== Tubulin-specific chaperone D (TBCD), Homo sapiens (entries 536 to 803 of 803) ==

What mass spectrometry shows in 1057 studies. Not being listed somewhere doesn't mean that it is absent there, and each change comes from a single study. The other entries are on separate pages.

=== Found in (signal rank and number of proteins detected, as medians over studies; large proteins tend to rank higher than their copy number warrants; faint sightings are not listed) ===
  HK-2 cells (Homo sapiens with Severe acute respiratory syndrome coronavirus 2) [no. 2300 of 4300 (1 study)]
  proximal tubular epithelial cells [no. 2700 of 6400 (1 study)]
  teratoma [no. 2000 of 3400 (1 study)]
  pelvis [no. 2500 of 5400 (1 study)]
  thyroid gland [no. 2200 of 4000 (1 study)]
  cardiac fibroblasts [no. 1700 of 2400 (1 study)]
  SUIT-2 cells [no. 1700 of 2500 (1 study)]
  OVCAR-3 cells [no. 3200 of 8700 (2 studies, 2100 to 4400)]
  tumor [no. 2700 of 6200 (1 study)]
  head and neck squamous cell carcinoma tumor [no. 3300 of 9200 (1 study)]
  OCI-AML3 cells [no. 2300 of 4300 (3 studies, 1900 to 2700)]
  medulla oblongata [no. 1900 of 2900 (1 study)]
  DLD-1 cells [no. 2600 of 5600 (6 studies, 2100 to 4100)]
  KGN cells [no. 2200 of 4100 (3 studies, 1600 to 2300)]
  HLE-B3 cells [no. 2400 of 4600 (1 study)]
  skin organoid epidermis [no. 3000 of 7100 (1 study)]
  Huh7 cells (Homo sapiens with SARS coronavirus) [no. 2800 of 6500 (1 study)]
  Huh7 cells (Homo sapiens with MERS coronavirus) [no. 2900 of 6900 (1 study)]
  exocrine pancreas [no. 2700 of 5800 (2 studies)]
  CD4+CCR6+ T cells [no. 2500 of 5000 (1 study)]
  EBC-1 cells [no. 3000 of 7100 (1 study)]
  leukemic stem/progenitor cells [no. 3200 of 7800 (1 study)]
  HEL cells [no. 2700 of 5500 (1 study)]
  astrocytes (Homo sapiens with Human immunodeficiency virus 1 with Severe acute respiratory syndrome coronavirus 2) [no. 2700 of 5600 (1 study)]
  SNU-387 cells [no. 2900 of 6300 (2 studies, 2700 to 3100)]
  CD4+ T cells [no. 3200 of 7700 (2 studies, 1600 to 4800)]
  LP-1 cells [no. 3300 of 8100 (1 study)]
  THP-1 macrophages [no. 2600 of 5200 (8 studies, middle half 1600 to 2800)]
  kidney organoids [no. 2200 of 3500 (1 study)]
  AML cells [no. 2800 of 5800 (4 studies, 1900 to 3200)]
  NCI-H292 cells [no. 2900 of 6000 (1 study)]
  endothelial colony forming cells [no. 3400 of 8300 (1 study)]
  bone marrow mesenchymal progenitor cells [no. 2200 of 3500 (1 study)]
  Capan-2 cells [no. 2600 of 4900 (1 study)]
  HCT-15 cells [no. 2800 of 5400 (1 study)]
  olfactory neuroepithelial cells [no. 2000 of 2900 (1 study)]
  K029A cells [no. 3100 of 6600 (1 study)]
  nasal epithelium ALI culture [no. 2500 of 4300 (1 study)]
  vertebra [no. 2900 of 5700 (1 study)]
  microglia [no. 3200 of 7200 (1 study)]
  THP-1 cells (Homo sapiens with Mycobacterium marinum) [no. 2100 of 3100 (1 study)]
  iPSC-derived microglia [no. 3100 of 6700 (2 studies, 2800 to 3400)]
  OPM-2 cells [no. 3400 of 8100 (1 study)]
  vertebra bone marrow [no. 2800 of 5400 (1 study)]
  colon [no. 2500 of 4400 (4 studies, 2300 to 3000)]
  nasal epithelium ALI culture (Homo sapiens with Severe acute respiratory syndrome coronavirus 2) [no. 2500 of 4300 (1 study)]
  liver metastasis [no. 3200 of 7000 (1 study)]
  CD4+ CAR-T cells [no. 2800 of 5100 (1 study)]
  NCI-H1650 cells [no. 2200 of 3300 (1 study)]
  pelvis bone marrow [no. 2900 of 5500 (1 study)]
  A375R cells [no. 2900 of 5600 (1 study)]
  SeAx cells [no. 2300 of 3500 (1 study)]
  KM12C cells [no. 3200 of 6800 (1 study)]
  acute myeloid leukemia cells [no. 2600 of 4300 (1 study)]
  RERF-LC-KJ cells [no. 2300 of 3300 (1 study)]
  NCI-H2030 cells [no. 3000 of 5600 (2 studies, 2600 to 3400)]
  ECRF24 cells [no. 2300 of 3300 (1 study)]
  monocyte-derived macrophages [no. 3000 of 5800 (3 studies, 1900 to 3800)]
  olfactory mucosa [no. 2300 of 3300 (1 study)]
  AC16 cells (Homo sapiens with Severe acute respiratory syndrome coronavirus 2) [no. 2700 of 4400 (1 study)]
  RC-K8 cells [no. 3600 of 7800 (1 study)]
  esophagus [no. 3100 of 5900 (2 studies, 2900 to 3400)]
  left ventricle [no. 3100 of 5600 (4 studies, 2900 to 3600)]
  hepatocytes [no. 3000 of 5100 (1 study)]
  iPSC-derived endothelial cells [no. 3400 of 6700 (1 study)]
  PEO1 cells [no. 3300 of 6300 (1 study)]
  MM.1S cells [no. 3200 of 5900 (7 studies, 1700 to 3900)]
  iPSC-derived macrophages [no. 3600 of 7200 (2 studies, 2400 to 4700)]
  naive T cells [no. 3100 of 5400 (1 study)]
  interventricular septum [no. 3100 of 5400 (1 study)]
  RPMI-8226 cells [no. 3300 of 6200 (2 studies, 2800 to 3800)]
  CD34+ bone marrow cells [no. 2700 of 4100 (1 study)]
  A1847 cells [no. 2800 of 4400 (1 study)]
  skull [no. 3100 of 5100 (1 study)]
  HSMM-C3 cells [no. 2800 of 4100 (1 study)]
  BT40 cells [no. 2900 of 4600 (1 study)]
  articular chondrocytes [no. 3700 of 7200 (1 study)]
  bronchoalveolar lavage fluid [no. 2900 of 4600 (1 study)]
  Burkitt lymphoma tumor [no. 3000 of 4900 (1 study)]
  EGI-1 cells [no. 3400 of 5800 (1 study)]
  MUTZ-3 cells [no. 2900 of 4200 (1 study)]
  left atrium [no. 3200 of 5300 (1 study)]
  carotid atherosclerotic plaque [no. 3000 of 4400 (1 study)]
  liver [no. 3100 of 5000 (8 studies, middle half 2500 to 3300)]
  DKFZ-BT40 cells [no. 3300 of 5600 (1 study)]
  luminal progenitor cells [no. 3500 of 5800 (1 study)]
  SK-MEL-239 cells [no. 3100 of 4700 (1 study)]
  OV231 cells [no. 3900 of 7200 (1 study)]
  right atrium [no. 3300 of 5200 (2 studies, 3200 to 3500)]
  peripheral blood leukemia cells [no. 3500 of 5600 (3 studies, 3300 to 3700)]
  jejunal enterocytes [no. 3700 of 6200 (1 study)]
  KM12 cells [no. 3900 of 6700 (1 study)]
  intestinal organoid monolayers (Homo sapiens with microbial community) [no. 3800 of 6300 (1 study)]
  memory T cells [no. 3600 of 5500 (1 study)]
  AGS cells [no. 3500 of 5300 (3 studies, 3000 to 3600)]
  choroid plexus organoids [no. 4000 of 6300 (1 study)]
  thoracic aorta [no. 4300 of 6800 (1 study)]
  peripheral blood AML blasts [no. 3900 of 5500 (1 study)]
  metastatic pancreatic ductal adenocarcinoma tumor [no. 4400 of 7000 (1 study)]
  colorectal tumor [no. 4800 of 8000 (2 studies, 4300 to 5300)]

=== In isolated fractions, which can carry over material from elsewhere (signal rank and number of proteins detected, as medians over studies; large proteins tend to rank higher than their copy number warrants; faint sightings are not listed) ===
  SHEP21N cells, membranes [no. 250 of 3200 (1 study)]
  angular gyrus, sarkosyl-insoluble fraction [no. 450 of 7500 (1 study)]
  fetal cortex cerebroids, insoluble extracellular matrix fraction [no. 310 of 2500 (1 study)]
  MDA-MB-231 cells, sheddome supernatant [no. 290 of 2100 (1 study)]
  naive pluripotent stem cells, chromatin [no. 550 of 5600 (1 study)]
  RT4 cells, amyloid fraction [no. 290 of 1300 (1 study)]
  angular gyrus, Sarkosyl-soluble fraction [no. 520 of 4000 (1 study)]
  fibroblasts, cytosol (Homo sapiens with Murine respirovirus) [no. 690 of 5900 (1 study)]
  iPSC-derived cortical neurons, insoluble fraction [no. 520 of 3200 (1 study)]
  fibroblasts, cytosol [no. 730 of 6100 (1 study)]
  glioblastoma cells, culture medium [no. 490 of 2300 (1 study)]
  LNCaP cells, extracellular vesicles [no. 630 of 3800 (1 study)]
  breast adipose tissue, extracellular vesicles [no. 500 of 2300 (1 study)]
  HEK293T cells, gel filtration complex fractions [no. 430 of 1500 (1 study)]
  MIA PaCa-2 cells, soluble fraction [no. 500 of 2000 (1 study)]
  fetal cortex cerebroids, cellular CHAPS-soluble fraction [no. 640 of 2700 (1 study)]
  HEK293T cells, SEC61b-positive ER membrane vesicles [no. 510 of 1700 (1 study)]
  spinal cord, synaptoneurosomes [no. 920 of 5500 (1 study)]
  HEK293 cells, soluble fraction [no. 810 of 4300 (1 study)]
  MCF-7 cells, extracellular vesicles [no. 550 of 2000 (1 study)]
  HEK293 cells, cytosol [no. 760 of 3500 (1 study)]
  Jurkat cells, extracellular vesicles [no. 710 of 3100 (2 studies, 450 to 980)]
  MDS-L cells, nucleus [no. 650 of 2400 (1 study)]
  MDA-MB-231 cells, culture medium [no. 720 of 3000 (1 study)]
  HCT116 cells, cytoplasm [no. 690 of 2700 (1 study)]
  LAPC-4 cells, extracellular vesicles [no. 1000 of 5600 (1 study)]
  HEK293F cells, cytoplasm [no. 1000 of 5700 (1 study)]
  IMR-90 cells, insoluble fraction [no. 1300 of 7300 (1 study)]
  MDA-MB-231 cells, cytosol [no. 1100 of 4200 (1 study)]
  cerebral cortex, synaptoneurosomes [no. 1300 of 5400 (1 study)]
  neuroblastoma xenograft, plasma membrane [no. 1100 of 4200 (1 study)]
  brain white matter, myelin [no. 1200 of 4600 (1 study)]
  kidney organoids, cellular fraction [no. 1200 of 4100 (1 study)]
  cerebral cortex, microvessels [no. 1500 of 6100 (1 study)]
  foreskin fibroblasts, cytoplasm [no. 1500 of 5900 (1 study)]
  K562 cells, NP-40-soluble fraction [no. 1600 of 5400 (1 study)]
  engineered vascular tissue, soluble extract [no. 2000 of 8100 (1 study)]
  engineered vascular tissue, ECM-enriched extract (guanidine) [no. 2100 of 7800 (1 study)]
  A549 cells, late endosomes (Homo sapiens with Influenza A virus) [no. 2100 of 7200 (1 study)]

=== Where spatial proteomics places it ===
  cytosol [U2OS cells, Flp-In 293 cells, HEK293 cells, iPSC-CMs, CFBE41o- cells, A549 cells]

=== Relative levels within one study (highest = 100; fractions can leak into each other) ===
  HCC1143 cells 100, MDA-MB-157 cells 98, SUM149PT cells 71, HCC38 cells 71, down to MCF7 cells 56
  liver sinusoidal endothelial cells 100, hepatic stellate cells 82, Kupffer cells 26, hepatocytes 21
  induced pluripotent stem cells 100, HT-29 cells 44, RKO cells 33
  Kasumi-1 cells 100, MM6 cells 63, OCI-AML2 cells 60, THP-1 cells 60, down to NB4 cells 22
  SK-MEL-1 cells 100, SH-4 cells 63, SK-MEL-3 cells 46, G-361 cells 46, down to RPMI-7951 cells 24
  COR-L24 cells 100, TT cells 67, KYSE-270 cells 42, SU.86.86 cells 25
  embryonic stem cells 100, foreskin fibroblasts 51, 2102Ep cells 46
  fractions of trophectoderm stem cells: nanovesicles 100, whole 49, extracellular vesicles 45
  SK-N-AS cells 100, Jurkat cells 61, HEK293T cells 39, CAL-33 cells 30
  SNU-182 cells 100, HLE cells 90, HLF cells 68, SNU-387 cells 67, down to Hep3B cells 11
  SK-MEL-2 cells 100, Jurkat cells 96, A431 cells 96, LPS141 cells 77, down to SK-MEL-147 cells 47
  MIA PaCa-2 cells 100, PANC-1 cells 46, SW1990 cells 25, Panc 10.05 cells 24, down to HPAC cells 21
  PH5CH-LTm cells 100, SNU-182 cells 96, PH5CM-LTb1 cells 93, HLE cells 87, down to Hep3B cells 11
  CaOV3 cells 100, OVSAHO cells 76, SK-OV-3 cells 75, IGROV1 cells 56, down to JHOC-5 cells 44
  reticulocytes 100, bone marrow reticulocytes 62
  fractions of neural stem cells: cytosol 100, whole 77, nucleus 19
  K562 cells 100, MOLM-16 cells 61, NOMO-1 cells 45
  fractions of HEK293T cells: SEC61b-positive ER membrane vesicles 100, microsomes 40, whole 34
  fractions of MDA-MB-231 cells: small extracellular vesicles 100, blebbisomes 59, motile vesicles 56, large extracellular vesicles 27

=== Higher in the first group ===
  22Rv1 prostate cancer cells vs benign RWPE-1 cells, both in MEM — human 22Rv1 prostate cancer cells vs human RWPE-1 benign prostate epithelial cells — 2.9-fold (n=3)
  dBET6-resistant vs parental — human A1847 ovarian cancer cells — 1.9-fold (n=4)
  EBV infection (2 days) vs uninfected — primary B cells isolated from human peripheral blood and cultured — 1.3-fold (n=3)
  EBV infection (4 days) vs uninfected — primary B cells isolated from human peripheral blood and cultured — 2.5-fold (n=3)
  EBV infection (7 days) vs uninfected — primary B cells isolated from human peripheral blood and cultured — 2.3-fold (n=3)
  EBV infection (14 days) vs uninfected — primary B cells isolated from human peripheral blood and cultured — 2.4-fold (n=3)
  EBV infection (28 days) vs uninfected — primary B cells isolated from human peripheral blood and cultured — 2.3-fold (n=3)
  BT-549 triple-negative breast cancer cells vs non-tumorigenic MCF-10A cells — human BT-549 breast cancer cells vs human MCF-10A breast epithelial cells — 2.1-fold (n=9)
  SARS-CoV-2 infection (24 h) vs mock — human Calu-3 cells — 1.7-fold (n=3)
  96 h after BCR stimulation vs before stimulation — primary chronic lymphocytic leukemia B cells from peripheral blood of patients, cultured ex vivo — 2.3-fold (n=6)
  chronic heat stress 39 °C for 1 day vs 37 °C, wild type — human HEK293T cells — 2.1-fold (n=3)
  chronic heat stress 39 °C for 4 days vs 37 °C, wild type — human HEK293T cells — 1.7-fold (n=3)
  MG132 vs DMSO in cysteine-free medium — human HEK293T cells — 2-fold (n=4)
  MLN4924 vs DMSO in cysteine-free medium — human HEK293T cells — 1.7-fold (n=4)
  PSTK knockout vs wild type — human HT-1080 cells — 1.6-fold (n=5)
  JC polyomavirus infection (day 14) vs mock infection — small extracellular vesicles from the supernatant of human iPSC-derived astrocytes — 1.6-fold (n=4)
  day 60 vs day 5 of maturation, cTnC D65A mutant — human iPSC-derived cardiomyocytes — 3.8-fold (n=3)
  day 34 vs day 22 of differentiation — kidney organoids differentiated from human induced pluripotent stem cells — 1.9-fold (n=3)
  hepatocellular carcinoma tumor vs adjacent non-tumor tissue — liver tissue from patients with hepatocellular carcinoma — 3.6-fold (n=124)
  hepatocellular carcinoma vs intrahepatic cholangiocarcinoma on normal liver — fresh-frozen tumour tissue from patients with liver or bile duct cancers — 3-fold (n=6)
  lymphocyte-rich hepatocellular carcinoma vs adjacent normal tissue — formalin-fixed paraffin-embedded liver tissue from patients with hepatocellular carcinoma — 2.5-fold (n=13)
  apalutamide-resistant vs parental — human LNCaP prostate cancer cells grown as 3D organoids in matrix — 1.6-fold (n=4)
  LNCaP prostate cancer cells vs benign RWPE-1 cells, both in MEM — human LNCaP prostate cancer cells vs human RWPE-1 benign prostate epithelial cells — 2-fold (n=3)
  MDA-MB-231 triple-negative breast cancer cells vs non-tumorigenic MCF-10A cells — human MDA-MB-231 breast cancer cells vs human MCF-10A breast epithelial cells — 2.2-fold (n=9)
  radioresistant vs parental (radiosensitive) — human MDA-MB-231 triple-negative breast cancer cells — 1.6-fold (n=3)
  day 21 neural stem cells vs day 0 iPSCs — 3D neural stem cell spheroids derived from human SBAD2 iPSCs by neural induction vs human SBAD2 induced pluripotent stem cells — 1.9-fold (n=5)
  radioresistant OE33R vs parental radiosensitive OE33P — human OE33 oesophageal adenocarcinoma cells — 1.9-fold (n=4)
  acinar cell carcinoma vs normal — formalin-fixed paraffin-embedded pancreas tissue from people — 1.6-fold (n=9)
  PC3 prostate cancer cells vs benign RWPE-1 cells, both in MEM — human PC3 prostate cancer cells vs human RWPE-1 benign prostate epithelial cells — 2.5-fold (n=3)

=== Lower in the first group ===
  bone marrow (immature) reticulocytes vs circulating reticulocytes — human bone marrow reticulocytes vs human circulating reticulocytes isolated from peripheral blood — 1.6-fold (n=4)
  c9+FTLD-TDP vs healthy control — brain tissue from human donors — 4.5-fold (n=10)
  17-AAG vs DMSO, in wild-type cells — human cultured cell line — 1.5-fold (n=3)
  STM METTL3 inhibitor vs DMSO — cultured human cells — 1.4-fold (n=4)
  STIL vs FOXJ1-negative epithelium — laser-microdissected epithelial cells from human fallopian tube lesions and high-grade serous carcinoma — 1.8-fold (n=8)
  invasive carcinoma vs FOXJ1-negative epithelium — laser-microdissected epithelial cells from human fallopian tube lesions and high-grade serous carcinoma — 1.7-fold (n=6)
  cerebral amyloid angiopathy vs non-demented controls (Braak 0-3) — frontal cortex tissue homogenates from human donors — 2.3-fold (n=5)
  NAA35 knockout vs wild type — human HAP1 cells — 2.2-fold (n=4)
  NAA38 knockout vs wild type — human HAP1 cells — 2.2-fold (n=4)
  miR-195-5p mimic vs negative control mimic — human HCT116 colorectal cancer cells — 1.6-fold (n=3)
  miR-497-5p mimic vs negative control mimic — human HCT116 colorectal cancer cells — 1.6-fold (n=3)
  40 µM berberine vs DMSO control — human HCT116 colon cancer cells — 2.1-fold (n=3, technical repeats)
  MRPS27 knockout vs wild type — human HEK293 cells — 1.6-fold (n=4)
  HNF4A SUMO consensus motif mutant (K365R, D367A) vs wild type, at day 9 — hepatic progenitor cells (day 9 of differentiation) derived from human embryonic stem cells — 5.9-fold (n=4)
  MG132 (from 2 h after infection) vs no MG132, in vaccinia virus infection at 12 h — human HFFF-TERT fibroblasts — 1.3-fold (n=3)
  narciclasine (24 h) vs DMSO — human HMC3 microglial cells — 2.1-fold (n=3)
  Torin2 (24 h) vs DMSO — human HMC3 microglial cells — 1.6-fold (n=3)
  PHD2 and GSTP1 double knockout vs control — human HT29 colorectal cancer cells — 1.6-fold (n=3)
  day 7 vs day 0 of differentiation — human imBMEP-A immortalized bone marrow erythroid progenitor cells — 1.7-fold (n=8)
  DMAG-17 (3 days) vs untreated — proliferative early-passage human IMR90 lung fibroblasts — 2.1-fold (n=3)
  induced hepatocytes vs iPSCs, both control — induced hepatocytes differentiated from human iPSCs in culture vs human induced pluripotent stem cells — 2.3-fold (n=5)
  day 1 vs day 0 of neuronal differentiation — H9 human embryonic stem cells differentiating into induced neurons by NGN2 induction — 1.3-fold (n=2)
  day 17 of differentiation vs day 0 — human induced pluripotent stem cells differentiated into keratinocytes in culture — 1.6-fold (n=5)
  day 7 of neuronal differentiation vs undifferentiated iPSCs — human KOLF2.1J iPSCs differentiated into neurons in culture — 1.6-fold (n=5)
  day 4 of differentiation vs day 0 iPSCs — human Ff-I01 iPSCs differentiated into hepatocyte-like cells in 2D culture — 1.4-fold (n=2)
  day 7 of differentiation vs day 0 iPSCs — human Ff-I01 iPSCs differentiated into hepatocyte-like cells in 2D culture — 3.7-fold (n=3)
  day 9 of differentiation vs day 0 iPSCs — human Ff-I01 iPSCs differentiated into hepatocyte-like cells in 2D culture — 3.6-fold (n=3)
  day 11 of differentiation vs day 0 iPSCs — human Ff-I01 iPSCs differentiated into hepatocyte-like cells in 2D culture — 4-fold (n=3); this study has 3 more such comparisons
  basal-out suspension culture vs Matrigel culture, both in differentiation medium for 6 days — human jejunal enteroids derived from adult stem cells — 2.9-fold (n=4)
  apical-out suspension culture vs Matrigel culture, both in differentiation medium for 6 days — human jejunal enteroids derived from adult stem cells — 3.2-fold (n=4)
  chronic BRAF-inhibitor resistant vs parental, both DMSO-treated — human K029A melanoma cells — 1.6-fold (n=3)
  PMA vs untreated, in SNORD91A-inactivated cells — human K562 cells with SNORD91A gene inactivated — 1.6-fold (n=4)
  day 59 duct-like organoids vs day 13 pancreatic progenitors — pancreatic cells differentiated in vitro from human embryonic stem cell line HUES8 — 1.3-fold (n=3)
  5 uM brequinar (24 h) vs DMSO — human PaTu-8902 pancreatic cancer cells — 1.4-fold (n=3)
  500 nM brequinar (7 days) vs DMSO — human PaTu-8902 pancreatic cancer cells — 2-fold (n=3)
  5 uM brequinar (7 days) vs DMSO — human PaTu-8902 pancreatic cancer cells — 2-fold (n=3)
  long-term zinc treatment vs untreated — human PC-3 prostate cancer cells — 2.2-fold (n=3)
  retinoic acid (7 days) vs vehicle — human SH-SY5Y neuroblastoma cells — 1.8-fold (n=3)
  FB23-2 (8 µM, 24 h) vs DMSO — patient-derived SU-DIPGXIII diffuse midline glioma cells — 2-fold (n=3)
  10 µM L41 (72 h) vs untreated — human U251 glioblastoma cells — 1.5-fold (n=3)
  32 °C vs 37 °C in non-silencing control cells — human U-2 OS osteosarcoma cells — 1.6-fold (n=4)
  TA shRNA knockdown vs no knockdown, both with doxycycline for 9 days — human WaGa Merkel cell carcinoma cells — 2.4-fold (n=3)
  TA shRNA knockdown vs wild type (10 days) — human WaGa Merkel cell carcinoma cells — 2.3-fold (n=3)

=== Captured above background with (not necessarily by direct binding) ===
  FLAG-SPSB1 pull-down vs empty vector pull-down — anti-FLAG pull-downs from human 293FT cells — quantified only in SPSB1 bait (n=4)
  RPAP3 BioID vs EGFP BioID, with FBS — streptavidin pull-downs of BioID-labelled proteins from human Flp-In T-REx 293 cells — 2-fold (n=3)
  APEX2-ULK1 vs APEX2 alone, both with FIP200 siRNA — APEX2 proximity-labelling streptavidin pull-downs from human HEK293 Flp-In T-REx cells — 3-fold (n=3)
  GFP-NRBP1 pull-down vs wild-type cells (no GFP), untreated — anti-GFP pull-downs from human HEK293 cells — 2.7-fold (n=5, technical repeats)
  Strep-tagged ubiquitin pull-down vs empty beads — Strep-Tactin pull-downs from human HEK293T whole cell extract — quantified only in Ub wild type (n=3)
  APEX2-SEC13 vs APEX2 alone, in TECPR2 mutant cells — human 293T cells expressing APEX2 alone or APEX2-tagged ER exit site components — quantified only in MUT SEC13 (n=4)
  APEX2-SEC24A vs APEX2 alone, in TECPR2 mutant cells — human 293T cells expressing APEX2 alone or APEX2-tagged ER exit site components — quantified only in MUT SEC24A (n=4)
  Flag-UBL3 pull-down vs Flag empty vector — anti-FLAG pull-downs from human MDA-MB-231 cells — 52-fold (n=3)
  Flag-UBL3 pull-down vs Flag-UBL3 C113/114A mutant pull-down — anti-FLAG pull-downs from human MDA-MB-231 cells — 84-fold (n=3)
  TurboID-TRIM52 pull-down vs TurboID-EGFP pull-down, both with epoxomicin — streptavidin pull-downs of biotinylated proteins from human RKO cells expressing TurboID-TRIM52 vs streptavidin pull-downs of biotinylated proteins from human RKO cells expressing TurboID-EGFP — 4.1-fold (n=3)
  APEX2-CCNF biotinylation with biotin-phenol vs without biotin-phenol — streptavidin pull-downs from human SH-SY5Y cells stably expressing myc-APEX2-CCNF — 3.9-fold (n=3)
  HA-FLAG-CCNF pull-down vs HA-FLAG-TBC1D7 pull-down — anti-HA pull-downs from human SH-SY5Y cells stably expressing HA-FLAG-tagged proteins — quantified only in CCNF bait (n=3)
  APEX2-ULK1 wild type vs APEX2 alone, both tethered to mitochondria — APEX2 proximity-labelling streptavidin pull-downs from human U2OS Flp-In T-REx cells expressing mitochondria-anchored FRB-FIS1 — 3.4-fold (n=3)

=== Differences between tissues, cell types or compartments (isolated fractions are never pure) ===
  density fraction 4 (endo-lysosomal-enriched EVs) vs fraction 1 (plasma membrane-enriched EVs) — extracellular vesicles isolated by density gradient from postmortem brain tissue of individuals with Alzheimer's disease — 2.7-fold higher (n=8)
  nucleus vs cytosol, resting cells — Homo sapiens CD4+ T cells — 3.2-fold lower (n=3)
  membrane/organelle fraction vs cytosol, resting cells — Homo sapiens CD4+ T cells — 3.3-fold lower (n=3)
  isolated cerebral vessels vs bulk cortical tissue — cortical brain tissue of healthy adult humans — 2.1-fold lower (n=4)
  embryonic stem cells vs foreskin fibroblasts — Homo sapiens — 2-fold higher (n=3)
  nuclear vs cytoplasmic fraction, mock-infected — Homo sapiens foreskin fibroblasts — 13-fold lower (n=3)
  HCT116 vs HCT15 cells, both with BSA vehicle — Homo sapiens — 2.3-fold higher (n=6)
  nuclear fraction vs cytoplasmic fraction — Homo sapiens HEK293F cells — 6.7-fold lower (n=4)
  microsomes vs cell lysate — human HEK293T cells expressing cleavable epitope-tagged REEP5 — 1.3-fold lower (n=3)
  hepatic stellate cells vs hepatocytes — Homo sapiens — 4-fold higher (n=3)
  HT-29 cells vs iPSCs — Homo sapiens — 2.1-fold lower (n=3)
  hiPS cells vs HEK293 cells, both carrying inducible KRAB-dCas9 — Homo sapiens — 1.9-fold higher (n=3)
  neurites vs somata, wild-type ZNF804A — Homo sapiens iPSC-derived cortical neurons — 1.7-fold higher (n=5)
  KURAMOCHI vs CAOV3 cells — Homo sapiens — 2-fold lower (n=6)
  liver sinusoidal endothelial cells vs hepatocytes — Homo sapiens — 4.7-fold higher (n=3)
  MCF-7 vs HEK293 cells — Homo sapiens — 1.8-fold lower (n=3)
  MoVes vs small EVs — extracellular vesicles from human MDA-MB-231 breast cancer cells — 1.7-fold lower (n=3)
  nucleus vs whole cell input — human neural stem cells — 3.5-fold lower (n=4)
  nucleus vs cytosol — human neural stem cells — 4.9-fold lower (n=4)
  hSYN1::dTomato+ neurons vs SOX2::EGFP+ progenitors at day 40 — Homo sapiens — 1.5-fold lower (n=3)
  RKO cells vs iPSCs — Homo sapiens — 3-fold lower (n=3)
  extruded nanovesicles vs whole cell lysate — Homo sapiens trophectoderm stem cells — 1.7-fold higher (n=5)

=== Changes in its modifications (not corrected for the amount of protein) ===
  K1076 acetylation (Q9BTW9): HDAC3 knockout with catalytically inactive HDAC3 vs wild type — human HAP1 cells — 1.3-fold lower (n=3)
  K453 acetylation (Q9BTW9): HDAC3 knockout with catalytically inactive HDAC3 vs wild type — human HAP1 cells — 1.3-fold lower (n=3)